Human HEK293T cell extract proteins captured by phosphonate S65 ubiquitin versus empty beads

Here ubiquitin carried a non-hydrolyzable phosphonate in place of phosphoserine 65, a mimic of PINK1-phosphorylated ubiquitin that cannot be dephosphorylated. The Strep-tagged bait was immobilized on beads, incubated with HEK293T whole-cell extract, and bound proteins were quantified by label-free mass spectrometry against empty beads.

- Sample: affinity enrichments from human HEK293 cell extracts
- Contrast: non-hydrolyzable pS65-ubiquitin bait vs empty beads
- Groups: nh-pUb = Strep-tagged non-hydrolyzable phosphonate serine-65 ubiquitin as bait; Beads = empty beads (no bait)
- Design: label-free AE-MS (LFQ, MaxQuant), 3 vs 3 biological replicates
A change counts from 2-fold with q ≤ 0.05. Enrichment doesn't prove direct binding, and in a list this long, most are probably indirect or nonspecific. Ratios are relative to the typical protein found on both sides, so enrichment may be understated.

Of 365 proteins tested, 109 were enriched.

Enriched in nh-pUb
Ubiquitin carboxyl-terminal hydrolase 5 (USP5): 4900-fold, 3/3 agree, q=1e-05; ATPase WRNIP1 (WRNIP1): 4800-fold, 3/3 agree, q=2e-05; E3 ubiquitin-protein ligase HUWE1 (HUWE1): 4800-fold, 3/3 agree, q=8e-05; E3 ubiquitin-protein ligase UBR2 (UBR2): 4600-fold, 3/3 agree, q=2e-05; Ubiquitin thioesterase OTUB1 (OTUB1): 4200-fold, 3/3 agree, q=6e-05; Ubiquitin-like modifier-activating enzyme 1 (UBA1): 3200-fold, 3/3 agree, q=2e-05; Ubiquitin carboxyl-terminal hydrolase isozyme L1 (UCHL1): 1600-fold, 3/3 agree, q=2e-05; E3 ubiquitin-protein ligase HECTD1 (HECTD1): 1300-fold, 3/3 agree, q=2e-05; E3 ubiquitin-protein ligase UBR1 (UBR1): 840-fold, 3/3 agree, q=2e-05; Ubiquitin carboxyl-terminal hydrolase isozyme L3 (UCHL3): 720-fold, 3/3 agree, q=2e-05; Large proline-rich protein BAG6 (BAG6): 460-fold, 3/3 agree, q=9e-05; Ubiquitin carboxyl-terminal hydrolase 24 (USP24): 410-fold, 3/3 agree, q=7e-05; (E3-independent) E2 ubiquitin-conjugating enzyme (UBE2O): 320-fold, 3/3 agree, q=0.0001; Ubiquitin-conjugating enzyme E2 D3 (UBE2D3/UBE2D2): 260-fold, 3/3 agree, q=0.0007; Ubiquitin-conjugating enzyme E2 L3 (UBE2L3/UBE2L5): 200-fold, 3/3 agree, q=7e-05; E3 ubiquitin-protein ligase RAD18 (RAD18): 200-fold, 3/3 agree, q=3e-05; E3 ubiquitin-protein ligase ARIH1 (ARIH1): 180-fold, 3/3 agree, q=2e-05; Ubiquitin-conjugating enzyme E2 N (UBE2N/UBE2NL): 160-fold, 3/3 agree, q=2e-05.
Ubiquitin-conjugating enzyme E2 S (UBE2S): 95-fold, 3/3 agree, q=2e-05; Lys-63-specific deubiquitinase BRCC36 (BRCC3): 92-fold, 3/3 agree, q=7e-05; Ubiquitin-like protein 4A (UBL4A): 89-fold, 3/3 agree, q=7e-05; E3 ubiquitin-protein ligase UBR5 (UBR5): 88-fold, 3/3 agree, q=0.0001; Ubiquitin-conjugating enzyme E2 T (UBE2T): 84-fold, 3/3 agree, q=6e-05; Cullin-2 (CUL2): 83-fold, 3/3 agree, q=5e-05; Melanoma-associated antigen D1 (MAGED1): 80-fold, 3/3 agree, q=9e-05; Ubiquitin-conjugating enzyme E2 C (UBE2C): 77-fold, 3/3 agree, q=0.0001; E3 ubiquitin-protein ligase BRE1A (RNF20): 70-fold, 3/3 agree, q=7e-05; Cullin-3 (CUL3): 52-fold, 3/3 agree, q=9e-05; Trifunctional enzyme subunit alpha, mitochondrial (HADHA): 41-fold, 3/3 agree, q=0.001; 26S proteasome regulatory subunit 8 (PSMC5): 39-fold, 3/3 agree, q=0.006; E3 ubiquitin-protein ligase UBR4 (UBR4): 38-fold, 3/3 agree, q=0.0003; Golgi to ER traffic protein 4 homolog (GET4): 37-fold, 3/3 agree, q=0.0004; Citrate synthase, mitochondrial (CS): 37-fold, 3/3 agree, q=0.0006; OTU domain-containing protein 5 (OTUD5): 35-fold, 3/3 agree, q=0.0005; TRPM8 channel-associated factor 1 (TCAF1): 33-fold, 3/3 agree, q=0.0003; E3 ubiquitin-protein ligase BRE1B (RNF40): 32-fold, 3/3 agree, q=0.0001.
Ubiquitin carboxyl-terminal hydrolase 9X (USP9X): 27-fold, 3/3 agree, q=0.003; BRISC and BRCA1-A complex member 1 (BABAM1): 24-fold, 3/3 agree, q=0.0007; ATPase GET3 (GET3): 24-fold, 3/3 agree, q=0.0001; BRISC complex subunit Abraxas 2 (ABRAXAS2): 22-fold, 3/3 agree, q=0.0003; UV excision repair protein RAD23 homolog B (RAD23B): 22-fold, 3/3 agree, q=0.0006; Ubiquitin carboxyl-terminal hydrolase isozyme L5 (UCHL5): 22-fold, 3/3 agree, q=0.0002; 26S proteasome non-ATPase regulatory subunit 13 (PSMD13): 19-fold, 3/3 agree, q=0.001; 26S proteasome non-ATPase regulatory subunit 12 (PSMD12): 18-fold, 3/3 agree, q=0.0007; BRISC and BRCA1-A complex member 2 (BABAM2): 17-fold, 3/3 agree, q=0.0006; 26S proteasome non-ATPase regulatory subunit 3 (PSMD3): 17-fold, 3/3 agree, q=0.001; Proteasome subunit beta type-5 (PSMB5): 17-fold, 3/3 agree, q=0.02; 26S proteasome regulatory subunit 6B (PSMC4): 17-fold, 3/3 agree, q=0.0001; 26S proteasome non-ATPase regulatory subunit 7 (PSMD7): 16-fold, 3/3 agree, q=0.01; 26S proteasome non-ATPase regulatory subunit 14 (PSMD14): 15-fold, 3/3 agree, q=0.0006; Ran-binding protein 9 (RANBP9): 14-fold, 3/3 agree, q=0.03; Mitochondrial import inner membrane translocase subunit Tim8 B (TIMM8B): 14-fold, 3/3 agree, q=0.0005; COP9 signalosome complex subunit 4 (COPS4): 14-fold, 3/3 agree, q=0.0008; Cullin-1 (CUL1): 13-fold, 3/3 agree, q=0.002.
COP9 signalosome complex subunit 2 (COPS2): 13-fold, 2/2 agree, q=0.001; WD repeat-containing protein 26 (WDR26): 12-fold, 3/3 agree, q=0.003; Transitional endoplasmic reticulum ATPase (VCP): 12-fold, 3/3 agree, q=0.0003; 26S proteasome regulatory subunit 7 (PSMC2): 12-fold, 3/3 agree, q=0.004; Nuclear protein localization protein 4 homolog (NPLOC4): 11-fold, 3/3 agree, q=0.02; Mitochondrial import inner membrane translocase subunit Tim8 A (TIMM8A): 10-fold, 3/3 agree, q=0.0003; 26S proteasome non-ATPase regulatory subunit 2 (PSMD2): 10-fold, 3/3 agree, q=0.003; 26S proteasome regulatory subunit 4 (PSMC1): 10-fold, 3/3 agree, q=0.003; 26S proteasome regulatory subunit 10B (PSMC6): 9.5-fold, 3/3 agree, q=0.001; 26S proteasome non-ATPase regulatory subunit 6 (PSMD6): 9.5-fold, 3/3 agree, q=0.01; Ubiquitin recognition factor in ER-associated degradation protein 1 (UFD1): 9.2-fold, 3/3 agree, q=0.004; 26S proteasome non-ATPase regulatory subunit 4 (PSMD4): 8.4-fold, 3/3 agree, q=0.0006; COP9 signalosome complex subunit 3 (COPS3): 8.3-fold, 2/2 agree, q=0.03; 26S proteasome regulatory subunit 6A (PSMC3): 7.3-fold, 3/3 agree, q=0.001; COP9 signalosome complex subunit 1 (GPS1): 7.3-fold, 3/3 agree, q=0.02; 26S proteasome non-ATPase regulatory subunit 1 (PSMD1): 7.2-fold, 3/3 agree, q=0.0006; 26S proteasome non-ATPase regulatory subunit 11 (PSMD11): 6.7-fold, 3/3 agree, q=0.0006; Proteasome subunit beta type-4 (PSMB4): 6.7-fold, 3/3 agree, q=0.001.
Proteasome subunit alpha type-1 (PSMA1): 6.3-fold, 3/3 agree, q=0.001; Proteasome subunit alpha type-3 (PSMA3): 5.8-fold, 3/3 agree, q=0.007; Ubiquitin carboxyl-terminal hydrolase 7 (USP7): 5.2-fold, 2/2 agree, q=0.02; Proteasome subunit beta type-1 (PSMB1): 5-fold, 3/3 agree, q=0.001; Trifunctional enzyme subunit beta, mitochondrial (HADHB): 4.6-fold, 3/3 agree, q=0.004; Proteasome subunit alpha type-6 (PSMA6): 4.1-fold, 3/3 agree, q=0.001; Palmitoyl-protein thioesterase ABHD10, mitochondrial (ABHD10): 3.9-fold, 3/3 agree, q=0.02; Proteasome subunit alpha type-4 (PSMA4): 3.8-fold, 3/3 agree, q=0.002; Proteasome subunit beta type-2 (PSMB2): 3.4-fold, 3/3 agree, q=0.01; Proteasome subunit beta type-3 (PSMB3): 3.4-fold, 3/3 agree, q=0.04; Proteasome subunit alpha type-7 (PSMA7): 3.3-fold, 3/3 agree, q=0.002; Elongin-C (ELOC): 3.3-fold, 3/3 agree, q=0.01; Proteasome inhibitor PI31 subunit (PSMF1): 3.2-fold, 2/2 agree, q=0.03; Proteasome subunit alpha type-5 (PSMA5): 3.2-fold, 3/3 agree, q=0.002; ATP-citrate synthase (ACLY): 3.2-fold, 3/3 agree, q=0.01; Mitochondrial import inner membrane translocase subunit Tim13 (TIMM13): 2.8-fold, 3/3 agree, q=0.004; Nucleosome assembly protein 1-like 1 (NAP1L1): 2.4-fold, 3/3 agree, q=0.02; Large ribosomal subunit protein eL24 (RPL24): 2.3-fold, 3/3 agree, q=0.05.

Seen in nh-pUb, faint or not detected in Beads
Ubiquitin-conjugating enzyme E2 K (UBE2K): 3/3 replicates; Ubiquitin-conjugating enzyme E2 A (UBE2A): 3/3 replicates; Ubiquitin-conjugating enzyme E2 E1 (UBE2E1): 3/3 replicates; Diablo IAP-binding mitochondrial protein (DIABLO): 3/3 replicates; E3 ubiquitin-protein ligase XIAP (XIAP): 3/3 replicates; Baculoviral IAP repeat-containing protein 2 (BIRC2): 3/3 replicates; Ubiquitin carboxyl-terminal hydrolase 3 (USP3): 3/3 replicates; Ubiquitin-conjugating enzyme E2 R1 (CDC34): 3/3 replicates; E3 ubiquitin-protein ligase RNF220 (RNF220): 3/3 replicates.
E3 ubiquitin-protein ligase RNF31 (RNF31): 3/3 replicates; Probable E3 ubiquitin-protein ligase HERC4 (HERC4): 3/3 replicates; E3 ubiquitin-protein ligase Praja-2 (PJA2): 3/3 replicates; OTU domain-containing protein 7B (OTUD7B): 3/3 replicates; Ubiquitin-conjugating enzyme E2 Q1 (UBE2Q1): 3/3 replicates; COP9 signalosome complex subunit 8 (COPS8): 3/3 replicates; Proliferating cell nuclear antigen (PCNA): 3/3 replicates; Nucleosome assembly protein 1-like 4 (NAP1L4): 3/3 replicates; E3 ubiquitin-protein ligase RLIM (RLIM): 3/3 replicates.
BRCA1-A complex subunit RAP80 (UIMC1): 3/3 replicates.

The enriched proteins are almost entirely ubiquitin-system enzymes and receptors: deubiquitinases (USP5, OTUB1, UCHL1, USP24), E3 ligases (HUWE1, UBR1/2/5, HECTD1, ARIH1, RNF20) and many E2s. Proteasome ATPase subunits PSMC2, PSMC3 and PSMC4 are enriched only modestly.